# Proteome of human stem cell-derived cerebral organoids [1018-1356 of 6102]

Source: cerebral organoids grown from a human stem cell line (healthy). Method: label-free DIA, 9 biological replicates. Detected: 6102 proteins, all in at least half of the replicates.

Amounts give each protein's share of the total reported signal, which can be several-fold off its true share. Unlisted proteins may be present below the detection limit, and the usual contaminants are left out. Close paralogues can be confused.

rank,symbol,abundance (ppm),detected_in
1018,UROD,110,9/9
1019,RALY,110,9/9
1020,LSM14A,110,9/9
1021,NDRG2,110,9/9
1022,PSMD9,110,9/9
1023,ATP5PD,110,9/9
1024,YLPM1,110,9/9
1025,RBM25,110,9/9
1026,AIMP1,110,9/9
1027,RPS26,110,9/9
1028,SAP18,110,9/9
1029,GPD1L,110,9/9
1030,ACY1,110,9/9
1031,DDX1,110,9/9
1032,SCRN2,110,9/9
1033,PRRC2C,110,9/9
1034,EFNB3,110,9/9
1035,PPP1R7,110,9/9
1036,GFPT1,110,9/9
1037,SNX3,110,9/9
1038,HPCAL1,110,9/9
1039,ACAD8,100,9/9
1040,GPM6A,100,9/9
1041,DCXR,100,9/9
1042,RPS7,100,9/9
1043,PREPL,100,9/9
1044,HNRNPH2,100,9/9
1045,GMFB,100,9/9
1046,SF3A3,100,9/9
1047,TRIM25,100,9/9
1048,DNAJA1,100,9/9
1049,GMDS,100,9/9
1050,C11orf54,100,9/9
1051,IDH3G,100,9/9
1052,SLTM,100,9/9
1053,EML1,100,9/9
1054,RAB14,100,9/9
1055,PRPF8,100,9/9
1056,ILF2,100,9/9
1057,SCLY,100,9/9
1058,CTNNB1,100,9/9
1059,TPD52L2,100,9/9
1060,ZC2HC1A,100,9/9
1061,EIF2S1,100,9/9
1062,DHTKD1,100,9/9
1063,UGP2,100,9/9
1064,TCEAL3,100,9/9
1065,ALAD,100,9/9
1066,OGA,100,9/9
1067,G3BP2,100,9/9
1068,PGP,99,9/9
1069,LAMA5,99,9/9
1070,CLIC6,99,9/9
1071,EIF6,99,9/9
1072,UPF1,98,9/9
1073,LUC7L2,98,9/9
1074,GLDC,98,9/9
1075,COPS4,98,9/9
1076,ACOT13,98,9/9
1077,PRKAR2B,98,9/9
1078,PYGL,98,9/9
1079,HDAC6,97,9/9
1080,PABPC4,97,9/9
1081,CA4,97,9/9
1082,PPME1,97,9/9
1083,CD99,97,9/9
1084,EPS15L1,97,9/9
1085,PBLD,97,9/9
1086,LRRK1,97,9/9
1087,RPS4X,97,9/9
1088,GALK1,97,9/9
1089,SSRP1,96,9/9
1090,SLC25A3,96,9/9
1091,FDXR,96,9/9
1092,L1CAM,96,9/9
1093,RIDA,96,9/9
1094,RPLP0,96,9/9
1095,AP2M1,96,9/9
1096,GCDH,95,9/9
1097,RPL23A,95,9/9
1098,BAG3,95,9/9
1099,TARDBP,95,9/9
1100,TONSL,95,6/9
1101,PHYHIP,95,9/9
1102,MTAP,95,9/9
1103,CFAP97,95,7/9
1104,KYAT1,94,9/9
1105,SLC3A2,94,9/9
1106,PTPN11,94,9/9
1107,PLCD1,94,9/9
1108,RTRAF,94,9/9
1109,MAN2C1,94,9/9
1110,CHCHD2,94,9/9
1111,SEPTIN6,93,9/9
1112,PNPO,93,9/9
1113,MFGE8,93,9/9
1114,UBE2V2,93,9/9
1115,CARHSP1,93,9/9
1116,POFUT1,93,9/9
1117,SPOCK2,93,9/9
1118,HEBP1,92,9/9
1119,PDLIM3,92,9/9
1120,SCG2,92,9/9
1121,NOL3,92,9/9
1122,TLN1,92,9/9
1123,BTBD17,91,9/9
1124,TP53BP1,91,9/9
1125,SHMT1,91,9/9
1126,TNKS1BP1,91,9/9
1127,PALLD,91,9/9
1128,C4A/C4B,91,9/9
1129,EDF1,91,9/9
1130,CDH2,90,9/9
1131,C1orf198,90,9/9
1132,NUMA1,90,9/9
1133,SMU1,90,9/9
1134,ACAA1,90,9/9
1135,PSMD3,90,9/9
1136,HMGN5,90,9/9
1137,POFUT2,90,9/9
1138,ABLIM1,89,9/9
1139,TCEA1,89,9/9
1140,FAHD2A,89,9/9
1141,FXR1,89,9/9
1142,UGDH,89,9/9
1143,BCAT1,89,9/9
1144,CDC5L,88,9/9
1145,SUMF2,88,9/9
1146,CDC37,88,9/9
1147,GET3,88,9/9
1148,IDE,88,9/9
1149,CDV3,88,9/9
1150,CCDC124,88,9/9
1151,MARS1,88,9/9
1152,UBA6,88,9/9
1153,SMARCC2,87,9/9
1154,ACSS1,87,9/9
1155,KIF5C,87,9/9
1156,IARS1,87,9/9
1157,PIR,87,9/9
1158,GCLC,87,9/9
1159,NUDCD2,87,9/9
1160,PRRC2A,87,9/9
1161,WASF2,87,9/9
1162,COL4A1,87,9/9
1163,PTK7,87,9/9
1164,CLTB,87,9/9
1165,PMPCB,86,9/9
1166,SRRM1,86,9/9
1167,HSD17B4,86,9/9
1168,PFDN2,86,9/9
1169,RHOA,86,9/9
1170,ZFC3H1,86,9/9
1171,FAHD2B/FAHD2A,85,9/9
1172,SRSF5,85,9/9
1173,ZNF428,85,9/9
1174,MACROD1,85,9/9
1175,RAP1GDS1,85,9/9
1176,FLNC,84,9/9
1177,RBMXL2/RBMX,84,9/9
1178,GOLGA3,84,9/9
1179,MYLK,84,9/9
1180,CROT,84,9/9
1181,GBA1,84,9/9
1182,Mgu,84,9/9
1183,ALDH16A1,83,9/9
1184,SHPK,83,9/9
1185,LONP1,83,9/9
1186,PRPS1,83,9/9
1187,AGO1,83,9/9
1188,CSDE1,83,9/9
1189,SND1,83,9/9
1190,HINT2,83,9/9
1191,ACLY,83,9/9
1192,ACTR10,83,9/9
1193,ADO,83,9/9
1194,NT5DC1,83,9/9
1195,DYNLL2,82,9/9
1196,CSNK2A2,82,9/9
1197,PRPSAP1,82,9/9
1198,LARS2,82,9/9
1199,AUH,82,9/9
1200,IDH3B,82,9/9
1201,CRYZL1,82,9/9
1202,RBM14,82,9/9
1203,TOMM70,82,9/9
1204,FXR2,82,9/9
1205,MCTS1,81,9/9
1206,SNX12,81,9/9
1207,TTC38,81,9/9
1208,PGK2,81,9/9
1209,LAMB2,81,9/9
1210,PPP1R14B,81,9/9
1211,SHFL,81,9/9
1212,GTF2F1,81,9/9
1213,TPM1,81,9/9
1214,NCK1,81,9/9
1215,SYN1,81,9/9
1216,PLOD2,81,9/9
1217,SH3PXD2B,81,9/9
1218,SMAP1,81,9/9
1219,PSMD7,81,9/9
1220,ACTL6A,80,9/9
1221,MXRA5,80,9/9
1222,EML2,80,9/9
1223,CLIP1,80,9/9
1224,CPSF7,80,9/9
1225,NT5C,80,9/9
1226,HDLBP,80,9/9
1227,CLNS1A,80,9/9
1228,RTCA,80,9/9
1229,ZC3H4,80,9/9
1230,IDI1,80,9/9
1231,CPXM1,79,9/9
1232,COL6A1,79,9/9
1233,PHF6,79,9/9
1234,SI,79,5/9
1235,PRPF19,79,9/9
1236,SKIC8,79,9/9
1237,CCDC9,79,9/9
1238,SEPHS1,79,9/9
1239,L3MBTL3,79,9/9
1240,TGFBI,78,9/9
1241,PPID,78,9/9
1242,IST1,78,9/9
1243,RPS2,78,9/9
1244,ANXA3,78,9/9
1245,GABARAPL2,78,9/9
1246,CTNND1,78,9/9
1247,SLC25A5/SLC25A4/SLC25A6,78,9/9
1248,CP,78,9/9
1249,DARS2,78,9/9
1250,RTN1,78,9/9
1251,NQO2,77,9/9
1252,MAPRE3,77,9/9
1253,KIF2A,77,9/9
1254,EIF3G,77,9/9
1255,RPE,77,9/9
1256,PDXP,77,9/9
1257,OPTN,77,9/9
1258,FCSK,77,9/9
1259,RPS8,77,9/9
1260,PPP3CB,77,9/9
1261,LYPLAL1,77,9/9
1262,NHLRC3,76,9/9
1263,MID1,76,9/9
1264,ADAR,76,9/9
1265,STRN3,76,9/9
1266,CPE,76,9/9
1267,ITSN1,76,9/9
1268,PRPS2/PRPS1,76,9/9
1269,PPT1,76,9/9
1270,BACC1,75,9/9
1271,PGM3,75,9/9
1272,PDPR,75,9/9
1273,MAP1LC3B2/MAP1LC3B,75,9/9
1274,SRPK2,75,9/9
1275,RAB10,75,9/9
1276,PMPCA,75,9/9
1277,MAP7D1,75,9/9
1278,UBXN1,75,9/9
1279,GALT,74,9/9
1280,PGM2,74,9/9
1281,NDUFS1,74,9/9
1282,NUCKS1,74,9/9
1283,RPS16,74,9/9
1284,APLP2,74,9/9
1285,NF2,74,9/9
1286,GOLGA2,74,9/9
1287,BCKDHA,74,9/9
1288,BTF3L4,74,9/9
1289,CTNNA2,73,9/9
1290,HK2,73,9/9
1291,NAPB,73,9/9
1292,RBM4B/RBM4,73,9/9
1293,NAP1L5,73,9/9
1294,LRPPRC,73,9/9
1295,CDH17,73,6/9
1296,PSPH,73,9/9
1297,OTUB1,72,9/9
1298,RECQL,72,9/9
1299,MYO18A,72,9/9
1300,GNPDA2,72,9/9
1301,RUFY3,72,9/9
1302,PXDN,72,9/9
1303,CORO2B,71,9/9
1304,GCSH,71,9/9
1305,GALE,71,9/9
1306,METAP1,71,9/9
1307,CTNNA1,71,9/9
1308,PPP1R9B,71,9/9
1309,AP2S1,71,9/9
1310,LZTFL1,71,9/9
1311,DCTN4,71,9/9
1312,ACSS3,71,9/9
1313,ECI2,71,9/9
1314,RBKS,71,9/9
1315,ARCN1,71,9/9
1316,ERC1,71,9/9
1317,CNPY2,70,9/9
1318,GMPPA,70,9/9
1319,TRA2A,70,9/9
1320,DNAH1,70,7/9
1321,CSRP1,70,9/9
1322,MYH3,70,6/9
1323,STX7,70,9/9
1324,NAPA,70,9/9
1325,CBX1,70,9/9
1326,DCTN3,70,9/9
1327,G3BP1,70,9/9
1328,SEC14L2,70,9/9
1329,RBM3,69,9/9
1330,STMN2,69,9/9
1331,ACYP1,69,9/9
1332,API5,69,9/9
1333,CCT6B,69,9/9
1334,SEC23A,69,9/9
1335,FIP1L1,69,9/9
1336,TBCB,69,9/9
1337,FNTA,69,9/9
1338,CHAMP1,69,9/9
1339,TCOF1,69,9/9
1340,PAIP1,69,9/9
1341,SEMA3C,69,9/9
1342,AMER2,68,9/9
1343,BRD4,68,9/9
1344,RAE1,68,9/9
1345,RNF214,68,9/9
1346,RPS14,68,9/9
1347,RPS17,68,9/9
1348,SARS2,68,9/9
1349,DDX6,68,9/9
1350,ACTA1,68,9/9
1351,DYNC1H1,68,9/9
1352,PPM1G,68,9/9
1353,WDR5,68,9/9
1354,FKBP5,68,9/9
1355,GFM1,68,9/9
1356,RAB1A,68,9/9